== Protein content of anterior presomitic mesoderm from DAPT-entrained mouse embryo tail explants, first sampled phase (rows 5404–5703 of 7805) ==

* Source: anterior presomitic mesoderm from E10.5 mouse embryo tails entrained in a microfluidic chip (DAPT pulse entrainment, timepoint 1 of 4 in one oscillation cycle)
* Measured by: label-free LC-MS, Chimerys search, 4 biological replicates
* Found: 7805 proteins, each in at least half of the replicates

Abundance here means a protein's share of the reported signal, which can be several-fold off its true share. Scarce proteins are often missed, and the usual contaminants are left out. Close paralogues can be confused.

5404. Fhl2 Four and a half LIM domains 2, isoform CRA_a  5.1 ppm
5405. Arl15 ADP-ribosylation factor-like protein 15  5.1 ppm
5406. Tor1b Torsin-1B  5.1 ppm
5407. Mrtfa Myocardin-related transcription factor A  5.1 ppm
5408. Trim29 Tripartite motif-containing protein 29  5.1 ppm
5409. Tppp3 Tubulin polymerization-promoting protein family member 3  5.1 ppm
5410. Agl Amylo-1,6-glucosidase, 4-alpha-glucanotransferase  5.1 ppm
5411. Dym Dymeclin  5 ppm
5412. Fyn Tyrosine-protein kinase Fyn  5 ppm
5413. Nemp1 Nuclear envelope integral membrane protein 1  5 ppm
5414. Pgghg Protein-glucosylgalactosylhydroxylysine glucosidase  5 ppm
5415. Ccna2 Cyclin-A2  5 ppm
5416. Smg5 Nonsense-mediated mRNA decay factor SMG5  5 ppm
5417. Hspb8 Heat shock protein beta-8  5 ppm
5418. Fbn1 Fibrillin-1  5 ppm
5419. Ciao3 Cytosolic iron-sulfur assembly component 3  5 ppm
5420. Chchd7 Coiled-coil-helix-coiled-coil-helix domain-containing protein 7  5 ppm
5421. Tmem30a Cell cycle control protein 50A  5 ppm
5422. Nubpl Iron-sulfur cluster transfer protein NUBPL  5 ppm
5423. Cds2 Phosphatidate cytidylyltransferase 2  5 ppm
5424. Caskin2 Caskin-2  5 ppm
5425. Abhd11 sn-1-specific diacylglycerol lipase ABHD11  5 ppm
5426. Clybl Citramalyl-CoA lyase, mitochondrial  5 ppm
5427. Commd6 COMM domain-containing protein 6  5 ppm
5428. Fermt3 Fermitin family homolog 3  5 ppm
5429. Tent2 Poly(A) RNA polymerase GLD2  4.9 ppm
5430. Hoxa13 Homeobox protein Hox-A13  4.9 ppm
5431. Svbp Coiled-coil domain containing 23, isoform CRA_c  4.9 ppm
5432. Sowahc Ankyrin repeat domain-containing protein SOWAHC  4.9 ppm
5433. Ercc5 DNA repair protein-complementing XP-G cells homolog  4.9 ppm
5434. Tbc1d10a TBC1 domain family member 10A  4.9 ppm
5435. Katnb1 Katanin p80 WD40 repeat-containing subunit B1  4.9 ppm
5436. Mtmr4 Phosphatidylinositol-3,5-bisphosphate 3-phosphatase MTMR4  4.9 ppm
5437. Dmxl2 DmX-like protein 2  4.9 ppm
5438. Acss2 Acetyl-coenzyme A synthetase, cytoplasmic  4.9 ppm
5439. Sox2 Transcription factor SOX-2  4.9 ppm
5440. Vamp4 Vesicle-associated membrane protein 4  4.9 ppm
5441. Sh3d19 SH3 domain-containing protein 19  4.9 ppm
5442. Epha1 Ephrin type-A receptor 1  4.9 ppm
5443. Notch3 Neurogenic locus notch homolog protein 3  4.9 ppm
5444. Selenot Thioredoxin reductase-like selenoprotein T  4.9 ppm
5445. Dcaf17 DDB1- and CUL4-associated factor 17  4.9 ppm
5446. Lsm11 U7 snRNA-associated Sm-like protein LSm11  4.9 ppm
5447. Sorbs3 Vinexin  4.9 ppm
5448. Rnf7 RING-box protein 2  4.9 ppm
5449. Zfp57 Zinc finger protein 57  4.9 ppm
5450. Pex13 Peroxisomal membrane protein PEX13  4.9 ppm
5451. Gon4l GON-4-like protein  4.9 ppm
5452. Edil3 EGF-like repeat and discoidin I-like domain-containing protein 3  4.9 ppm
5453. Mfsd10 Major facilitator superfamily domain-containing protein 10  4.9 ppm
5454. Tti2 TELO2-interacting protein 2  4.9 ppm
5455. Zmynd11 Zinc finger MYND domain-containing protein 11  4.9 ppm
5456. Tmem131 Transmembrane protein 131  4.9 ppm
5457. Tab2 TGF-beta-activated kinase 1 and MAP3K7-binding protein 2  4.9 ppm
5458. Chpf Chondroitin sulfate synthase 2  4.9 ppm
5459. Pts 6-pyruvoyl tetrahydrobiopterin synthase  4.8 ppm
5460. Fbxo11 F-box only protein 11  4.8 ppm
5461. Cuedc2 CUE domain-containing protein 2  4.8 ppm
5462. Znhit3 Zinc finger HIT domain-containing protein 3  4.8 ppm
5463. Tspyl1 Testis-specific Y-encoded-like protein 1  4.8 ppm
5464. Lpar1 Endothelial differentiation, lysophosphatidic acid G-protein-coupled receptor, 2, isoform CRA_b  4.8 ppm
5465. Tsen2 tRNA-splicing endonuclease subunit Sen2  4.8 ppm
5466. Vhl Putative uncharacterized protein  4.8 ppm
5467. Vil1 Villin-1  4.8 ppm
5468. Rassf2 Ras association domain-containing protein 2  4.8 ppm
5469. Ndufa1 NADH dehydrogenase (Ubiquinone) 1 alpha subcomplex, 1  4.8 ppm
5470. Q8C306 Ig-like domain-containing protein  4.8 ppm
5471. Cnep1r1 Nuclear envelope phosphatase-regulatory subunit 1  4.8 ppm
5472. Arfrp1 ADP-ribosylation factor-related protein 1  4.8 ppm
5473. Aamdc Mth938 domain-containing protein  4.8 ppm
5474. Kat2a Putative uncharacterized protein  4.8 ppm
5475. Dguok Deoxyguanosine kinase, mitochondrial  4.8 ppm
5476. Arnt Aryl hydrocarbon receptor nuclear translocator  4.8 ppm
5477. Guf1 Translation factor Guf1, mitochondrial  4.8 ppm
5478. Mex3d RNA-binding protein MEX3D  4.8 ppm
5479. Phyhipl Phytanoyl-CoA hydroxylase-interacting protein-like  4.8 ppm
5480. Ing1 Inhibitor of growth protein 1  4.8 ppm
5481. Frk Tyrosine-protein kinase FRK  4.8 ppm, seen in 3 of 4
5482. Pias2 E3 SUMO-protein ligase PIAS2  4.8 ppm
5483. Nek6 Serine/threonine-protein kinase Nek6  4.8 ppm
5484. Stx6 Putative uncharacterized protein  4.8 ppm
5485. Reep4 Receptor expression-enhancing protein 4  4.8 ppm
5486. Gpn3 GPN-loop GTPase 3  4.8 ppm
5487. Fmnl3 Formin-like protein 3  4.8 ppm
5488. Sapcd2 Suppressor APC domain-containing protein 2  4.7 ppm
5489. Uimc1 BRCA1-A complex subunit RAP80  4.7 ppm
5490. Hacl1 2-hydroxyacyl-CoA lyase 1  4.7 ppm
5491. Malsu1 Mitochondrial assembly of ribosomal large subunit protein 1  4.7 ppm
5492. Ighmbp2 DNA-binding protein SMUBP-2  4.7 ppm
5493. Gatb Glutamyl-tRNA(Gln) amidotransferase subunit B, mitochondrial  4.7 ppm
5494. Tmem199 Expressed sequence AI316787  4.7 ppm
5495. Ptprj Receptor-type tyrosine-protein phosphatase eta  4.7 ppm
5496. Dpagt1 UDP-N-acetylglucosamine--dolichyl-phosphate N-acetylglucosaminephosphotransferase  4.7 ppm
5497. Dtnbp1 Dysbindin  4.7 ppm
5498. Gm3839 Glyceraldehyde-3-phosphate dehydrogenase  4.7 ppm
5499. Hikeshi Protein Hikeshi  4.7 ppm
5500. Ptpn14 Tyrosine-protein phosphatase non-receptor type 14  4.7 ppm
5501. Ldah Lipid droplet-associated hydrolase  4.7 ppm
5502. Mthfr Methylenetetrahydrofolate reductase  4.7 ppm
5503. Extl2 Putative uncharacterized protein  4.7 ppm
5504. Maf1 Repressor of RNA polymerase III transcription MAF1 homolog  4.7 ppm
5505. Bin2 Bridging integrator 2  4.7 ppm
5506. Kdm6b Lysine-specific demethylase 6B  4.7 ppm
5507. Rbpms2 RNA-binding protein with multiple splicing 2  4.7 ppm
5508. Nadk NAD kinase  4.7 ppm
5509. Mtmr7 Phosphatidylinositol-3-phosphate phosphatase MTMR7  4.7 ppm
5510. Mid1 E3 ubiquitin-protein ligase Midline-1  4.7 ppm
5511. Wdr7 WD repeat-containing protein 7  4.7 ppm
5512. Camlg Guided entry of tail-anchored proteins factor CAMLG  4.7 ppm
5513. Mmaa Methylmalonic aciduria type A homolog, mitochondrial  4.6 ppm
5514. Tada1 Transcriptional adapter 1  4.6 ppm
5515. Itm2b Integral membrane protein 2B  4.6 ppm
5516. Specc1 Cytospin-B  4.6 ppm
5517. Yaf2 YY1-associated factor 2  4.6 ppm
5518. Abcb6 ATP-binding cassette sub-family B member 6  4.6 ppm
5519. Selenoo Uncharacterized protein  4.6 ppm
5520. Tmeff1 Tomoregulin-1  4.6 ppm
5521. Rad17 Putative uncharacterized protein  4.6 ppm
5522. Cyb5r4 Cytochrome b5 reductase 4  4.6 ppm
5523. Gimap4 GTPase IMAP family member 4  4.6 ppm
5524. Pip4k2a Phosphatidylinositol-4-phosphate 5-kinase, type II, alpha  4.6 ppm
5525. Cdh6 Cadherin-6  4.6 ppm
5526. Ncoa3 Nuclear receptor coactivator 3  4.6 ppm
5527. Cacul1 CDK2-associated and cullin domain-containing protein 1  4.6 ppm
5528. Kbtbd4 Kelch repeat and BTB domain-containing protein 4  4.6 ppm
5529. Cep104 Putative uncharacterized protein  4.6 ppm
5530. Rp2 Protein XRP2  4.6 ppm
5531. Arl6ip6 ADP-ribosylation factor-like 6 interacting protein 6  4.6 ppm
5532. Wdr45 WD repeat domain phosphoinositide-interacting protein 4  4.6 ppm
5533. Zmym1 Zinc finger, MYM domain containing 1  4.6 ppm
5534. Suco AI848100 protein  4.6 ppm
5535. Nqo2 Putative uncharacterized protein  4.6 ppm
5536. Mtpap Poly(A) RNA polymerase, mitochondrial  4.6 ppm
5537. Wipf1 WAS/WASL-interacting protein family member 1  4.6 ppm
5538. Rlig1 RNA ligase 1  4.6 ppm
5539. Pdcl Putative uncharacterized protein  4.6 ppm
5540. Kctd3 BTB/POZ domain-containing protein KCTD3  4.6 ppm
5541. Prkab1 Putative uncharacterized protein  4.6 ppm
5542. Rftn2 Raftlin-2  4.5 ppm
5543. Cxxc5 CXXC-type zinc finger protein 5  4.5 ppm
5544. Gdf10 Putative uncharacterized protein  4.5 ppm, seen in 3 of 4
5545. Fkbpl FK506-binding protein-like  4.5 ppm
5546. Nars2 Asparaginyl-tRNA synthetase  4.5 ppm
5547. Jade1 Protein Jade-1  4.5 ppm
5548. Ext2 Putative uncharacterized protein  4.5 ppm
5549. Rcc1l RCC1-like G exchanging factor-like protein  4.5 ppm
5550. Spg21 Maspardin  4.5 ppm
5551. Agpat5 Putative uncharacterized protein  4.5 ppm
5552. Sp2 Putative uncharacterized protein  4.5 ppm
5553. Abhd14a Protein ABHD14A  4.5 ppm
5554. Trim59 Tripartite motif-containing protein 59  4.5 ppm
5555. Eno2 Putative uncharacterized protein  4.5 ppm
5556. Blnk B-cell linker protein  4.5 ppm
5557. Emx2 Homeobox protein EMX2  4.5 ppm
5558. Ass1 Argininosuccinate synthase  4.5 ppm
5559. Sil1 Nucleotide exchange factor SIL1  4.5 ppm
5560. Ptrhd1 Putative peptidyl-tRNA hydrolase PTRHD1  4.5 ppm
5561. Prpf40b PRP40 pre-mRNA processing factor 40 homolog B (Yeast)  4.5 ppm
5562. Mgme1 Mitochondrial genome maintenance exonuclease 1  4.5 ppm
5563. Bloc1s5 Biogenesis of lysosome-related organelles complex 1 subunit 5  4.5 ppm
5564. Brms1 BRMS1  4.5 ppm
5565. Sdhc Succinate dehydrogenase complex, subunit C, integral membrane protein  4.5 ppm
5566. Relch RIKEN cDNA 2310035C23 gene  4.5 ppm
5567. Snap29 Synaptosomal-associated protein 29  4.5 ppm
5568. Gprc5c G protein-coupled receptor, family C, group 5, member C  4.4 ppm
5569. Tcf7l1 Transcription factor 3  4.4 ppm
5570. Casp8ap2 CASP8-associated protein 2  4.4 ppm
5571. Lsm1 U6 snRNA-associated Sm-like protein LSm1  4.4 ppm
5572. Hsd11b2 11-beta-hydroxysteroid dehydrogenase type 2  4.4 ppm
5573. Daam2 Disheveled-associated activator of morphogenesis 2  4.4 ppm
5574. Usp1 Ubiquitin carboxyl-terminal hydrolase 1  4.4 ppm
5575. Ppp1r37 Protein phosphatase 1 regulatory subunit 37  4.4 ppm
5576. Chtf8 Chromosome transmission fidelity protein 8 homolog  4.4 ppm
5577. Ube2t Ubiquitin-conjugating enzyme E2 T  4.4 ppm
5578. Hsf1 Heat shock transcription factor 1 gammaalpha isoform  4.4 ppm
5579. Tpd52l1 Tpd52l1 protein  4.4 ppm
5580. Ston1 Stonin-1  4.4 ppm
5581. Coa5 Cytochrome c oxidase assembly factor 5  4.4 ppm
5582. Alg11 Mannosyltransferase IV(V)  4.4 ppm
5583. Shroom3 Protein Shroom3  4.4 ppm
5584. Msmo1 Methylsterol monooxygenase 1  4.4 ppm
5585. Sorbs1 C-Cbl associated protein  4.4 ppm
5586. Stab1 Stabilin-1  4.4 ppm
5587. Paip2 Putative uncharacterized protein  4.4 ppm
5588. Camk1 Calcium/calmodulin-dependent protein kinase I  4.4 ppm
5589. Polr2k DNA-directed RNA polymerases I, II, and III subunit RPABC4  4.4 ppm
5590. Bmpr2 Bone morphogenetic protein receptor type-2  4.4 ppm
5591. Znhit2 Zinc finger HIT domain-containing protein 2  4.4 ppm
5592. Pigu Phosphatidylinositol glycan anchor biosynthesis class U protein  4.4 ppm
5593. Kansl1 KAT8 regulatory NSL complex subunit 1  4.4 ppm
5594. Rab12 Ras-related protein Rab-12  4.4 ppm
5595. Efnb2 Ephrin-B2  4.4 ppm
5596. Upf3a MCG3697, isoform CRA_c  4.4 ppm
5597. Msl2 E3 ubiquitin-protein ligase MSL2  4.4 ppm
5598. Rgp1 RAB6A-GEF complex partner protein 2  4.4 ppm
5599. Rasa2 Putative uncharacterized protein  4.4 ppm
5600. Cdca3 Cell division cycle-associated protein 3  4.4 ppm
5601. Gpatch1 G patch domain-containing protein 1  4.3 ppm
5602. Cnot6 CCR4-NOT transcription complex subunit 6  4.3 ppm
5603. Pgpep1 Pyroglutamyl-peptidase 1  4.3 ppm
5604. Stra6 Stimulated by retinoic acid gene 6 protein  4.3 ppm
5605. Nol12 Nucleolar protein 12  4.3 ppm
5606. Aup1 Ancient ubiquitous protein 1  4.3 ppm
5607. Ulk1 Putative uncharacterized protein  4.3 ppm
5608. Mapre3 Microtubule-associated protein RP/EB family member 3  4.3 ppm
5609. Uxs1 UDP-glucuronic acid decarboxylase 1  4.3 ppm
5610. Kat5 Histone acetyltransferase KAT5  4.3 ppm
5611. Prorp Mitochondrial ribonuclease P catalytic subunit  4.3 ppm
5612. Ptgr2 Prostaglandin reductase 2  4.3 ppm
5613. Snf8 Vacuolar-sorting protein SNF8  4.3 ppm
5614. Dennd6a Protein DENND6A  4.3 ppm
5615. Hus1 Checkpoint protein HUS1  4.3 ppm
5616. Dnajc1 DnaJ homolog subfamily C member 1  4.3 ppm
5617. Rpusd3 Mitochondrial mRNA pseudouridine synthase Rpusd3  4.3 ppm
5618. Hmces Abasic site processing protein HMCES  4.3 ppm
5619. Lipt2 Octanoyl-[acyl-carrier-protein]:protein N-octanoyltransferase LIPT2, mitochondrial  4.3 ppm
5620. Scaper S phase cyclin A-associated protein in the ER  4.3 ppm
5621. Fzd1 Frizzled-1  4.3 ppm
5622. Sigmar1 Sigma non-opioid intracellular receptor 1  4.3 ppm
5623. Hoxd12 Homeobox protein Hox-D12  4.3 ppm
5624. Pnkd MCG114807, isoform CRA_c  4.3 ppm
5625. Smug1 Single-strand selective monofunctional uracil DNA glycosylase  4.3 ppm
5626. Usp40 Ubiquitin carboxyl-terminal hydrolase 40  4.3 ppm
5627. Tmem230 Transmembrane protein 230  4.3 ppm
5628. Serpinb1a Leukocyte elastase inhibitor A  4.3 ppm
5629. Commd5 COMM domain-containing protein 5  4.3 ppm
5630. Golph3l Golgi phosphoprotein 3-like  4.3 ppm
5631. Serinc1 Axotomy induced glycoprotein 2  4.3 ppm
5632. Slc6a6 Transporter  4.3 ppm
5633. Lrba Lipopolysaccharide-responsive and beige-like anchor protein  4.3 ppm
5634. Mrps18c Small ribosomal subunit protein bS18m  4.3 ppm
5635. Ptov1 Prostate tumor-overexpressed gene 1 protein homolog  4.3 ppm
5636. Pnpla6 Patatin-like phospholipase domain-containing protein 6  4.3 ppm
5637. Tcea3 Tissue-specific transcription factor S-II  4.3 ppm
5638. Nfkb2 NF-kB2 splice variant 4  4.2 ppm
5639. Opa3 Optic atrophy 3 protein homolog  4.2 ppm
5640. Med30 Mediator of RNA polymerase II transcription subunit 30  4.2 ppm
5641. Tor1a Putative uncharacterized protein  4.2 ppm
5642. Pigk GPI-anchor transamidase  4.2 ppm
5643. Mrpl34 Large ribosomal subunit protein bL34m  4.2 ppm
5644. Smim12 Small integral membrane protein 12  4.2 ppm
5645. Birc2 Baculoviral IAP repeat-containing protein 2  4.2 ppm
5646. Taf2 TAF2 RNA polymerase II, TATA box binding protein (TBP)-associated factor  4.2 ppm
5647. Nufip1 FMR1-interacting protein NUFIP1  4.2 ppm
5648. Kxd1 KxDL motif-containing protein 1  4.2 ppm, seen in 3 of 4
5649. Ttf1 Transcription termination factor 1  4.2 ppm
5650. Cic Protein capicua homolog  4.2 ppm
5651. Uqcc3 MCG17864, isoform CRA_b  4.2 ppm
5652. Nek1 Nek1 protein  4.2 ppm
5653. Spry4 Protein sprouty homolog 4  4.2 ppm
5654. Tmem109 Voltage-gated monoatomic cation channel TMEM109  4.2 ppm
5655. Dhps Deoxyhypusine synthase  4.2 ppm
5656. Mapk8ip3 C-Jun-amino-terminal kinase-interacting protein 3  4.2 ppm
5657. Fgb Fibrinogen, B beta polypeptide, isoform CRA_a  4.2 ppm
5658. Tefm Transcription elongation factor, mitochondrial  4.2 ppm
5659. Ubl3 Ubiquitin-like protein  4.2 ppm
5660. Med13 Mediator of RNA polymerase II transcription subunit 13  4.2 ppm
5661. Slc38a4 Sodium-coupled neutral amino acid transporter 4  4.2 ppm
5662. Arl5b ADP-ribosylation factor-like 5B  4.2 ppm
5663. Atp6v0a4 V-type proton ATPase 116 kDa subunit a 4  4.2 ppm, seen in 3 of 4
5664. Lin9 Protein lin-9 homolog  4.2 ppm
5665. Rab24 RAB24, member RAS oncogene family  4.2 ppm
5666. Fgd3 FYVE, RhoGEF and PH domain-containing protein 3  4.2 ppm
5667. Sphk2 Putative uncharacterized protein  4.2 ppm
5668. Ahsp Alpha-hemoglobin stabilizing protein  4.2 ppm
5669. Ibtk Inhibitor of Bruton tyrosine kinase  4.2 ppm
5670. Pde4dip Myomegalin  4.1 ppm
5671. Pank1 Pantothenate kinase 1  4.1 ppm
5672. Mideas ELM2 and Myb/SANT-like domain-containing 1  4.1 ppm
5673. Tnip1 TNFAIP3-interacting protein 1  4.1 ppm
5674. Arl6ip4 ADP-ribosylation factor-like protein 6-interacting protein 4  4.1 ppm
5675. Zfp442 Zinc finger protein 442  4.1 ppm
5676. Ambra1 Activating molecule in BECN1-regulated autophagy protein 1  4.1 ppm
5677. Mbp Myelin basic protein  4.1 ppm, seen in 3 of 4
5678. Armh3 Armadillo-like helical domain-containing protein 3  4.1 ppm
5679. Med18 Mediator of RNA polymerase II transcription subunit 18  4.1 ppm
5680. Svep1 Sushi, von Willebrand factor type A, EGF and pentraxin domain-containing protein 1  4.1 ppm
5681. Met Hepatocyte growth factor receptor  4.1 ppm
5682. Foxp4 Forkhead box protein P4  4.1 ppm
5683. Lins1 Protein Lines homolog 1  4.1 ppm
5684. Sqle Squalene monooxygenase  4.1 ppm
5685. Zfand1 AN1-type zinc finger protein 1  4.1 ppm
5686. Scyl3 Protein-associating with the carboxyl-terminal domain of ezrin  4.1 ppm
5687. Usp25 Ubiquitin carboxyl-terminal hydrolase 25  4.1 ppm
5688. Desi1 Desumoylating isopeptidase 1  4.1 ppm
5689. Pla2g15 Lysosomal phospholipase A and acyltransferase  4.1 ppm
5690. Wdr91 WD repeat-containing protein 91  4.1 ppm
5691. Flywch1 FLYWCH-type zinc finger-containing protein 1  4.1 ppm
5692. Pacs2 Phosphofurin acidic cluster sorting protein 2  4.1 ppm
5693. Dhcr7 7-dehydrocholesterol reductase  4.1 ppm
5694. Ankrd49 Ankyrin repeat domain-containing protein 49  4 ppm
5695. Tm9sf1 Transmembrane 9 superfamily member 1  4 ppm
5696. Hdgfl3 Hepatoma-derived growth factor-related protein 3  4 ppm
5697. Rdh14 Retinol dehydrogenase 14  4 ppm
5698. Ube2g2 Putative uncharacterized protein  4 ppm
5699. Anapc16 Anaphase-promoting complex subunit 16  4 ppm
5700. Vars2 Valine--tRNA ligase, mitochondrial  4 ppm
5701. Nhsl1 NHS-like protein 1  4 ppm
5702. Ebp 3-beta-hydroxysteroid-Delta(8),Delta(7)-isomerase  4 ppm
5703. Znf652 Zinc finger protein 652  4 ppm